## Histone acetyltransferase (TRA1) in Candida albicans

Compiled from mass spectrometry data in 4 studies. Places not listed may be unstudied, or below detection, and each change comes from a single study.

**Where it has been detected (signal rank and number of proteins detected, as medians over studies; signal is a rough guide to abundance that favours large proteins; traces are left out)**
- cultured cells  no. 830 of 3600 (3 studies, 790 to 1600)
- bone marrow-derived macrophages (Mus musculus with Candida albicans)  no. 1400 of 9300 (1 study)

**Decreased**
- Lee medium vs YNB minimal medium — Candida albicans SC5314 cells — 2.6× (n=4)
- Spider medium vs YNB minimal medium — Candida albicans SC5314 cells — 1.9× (n=4)